Title: PA14_70360 (DUF4124 domain-containing protein), Pseudomonas aeruginosa

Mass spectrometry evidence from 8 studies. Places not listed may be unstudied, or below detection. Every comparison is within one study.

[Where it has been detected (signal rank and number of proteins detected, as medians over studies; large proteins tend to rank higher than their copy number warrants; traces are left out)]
- cultured cells: no. 1300 of 2600 (5 studies, 650 to 1900)

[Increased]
- nutrient-replete growth vs 48 h nitrogen starvation [Pseudomonas aeruginosa UCBPP-PA14 cells in MOPS minimal medium]: 1.8× (n=4)
- 6 h vs 1 h of growth [Pseudomonas aeruginosa PA14 liquid cultures]: 2.2× (n=4)

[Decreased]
- SsoPox W263I lactonase vs inactive SsoPox 5A8 [Pseudomonas aeruginosa PA14 cultures]: 16× (n=4)
- SsoPox W263I plus GcL lactonases vs inactive SsoPox 5A8 [Pseudomonas aeruginosa PA14 cultures]: 11× (n=4)
- 10 µM calprotectin vs untreated [Pseudomonas aeruginosa PA14 cells grown in metal-replete chemically defined medium]: 2.4× (n=5)